**TG 15:0_16:1_18:2**

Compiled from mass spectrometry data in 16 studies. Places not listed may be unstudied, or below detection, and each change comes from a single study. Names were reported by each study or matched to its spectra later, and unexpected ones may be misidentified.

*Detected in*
- liver (Mus musculus) [4 studies]
- blood plasma (Homo sapiens) [2 studies]
- blood serum (Mus musculus) [2 studies]
- basal ganglia (Mus musculus) [2 studies]
- cerebellum (Mus musculus) [2 studies]
- cerebral cortex (Mus musculus) [2 studies]
- hippocampus (Mus musculus) [2 studies]
- hypothalamus (Mus musculus) [2 studies]
- medulla (Mus musculus) [2 studies]
- midbrain (Mus musculus) [2 studies]
- olfactory bulb (Mus musculus) [2 studies]
- pons (Mus musculus) [2 studies]
- thalamus (Mus musculus) [2 studies]
- bone (Homo sapiens) [1 study]
- blood (Homo sapiens) [1 study]
- adrenal gland (Mus musculus) [1 study]
- brown adipose tissue (Mus musculus) [1 study]
- eye (Mus musculus) [1 study]
- kidney (Mus musculus) [1 study]
- skeletal muscle (Mus musculus) [1 study]
- white adipose tissue (Mus musculus) [1 study]
- blood plasma (Mus musculus) [1 study]
- adipose tissue (Mus musculus) [1 study]
- inguinal adipose tissue (Mus musculus) [1 study]
- perigonadal adipose tissue (Mus musculus) [1 study]
- lung (Mus musculus) [1 study]
- liver tumor (Mus musculus) [1 study]

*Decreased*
- serum of adult male C57BL/6 mice | high-fat diet vs chow diet, both with plain water | 2.5-fold (n=11)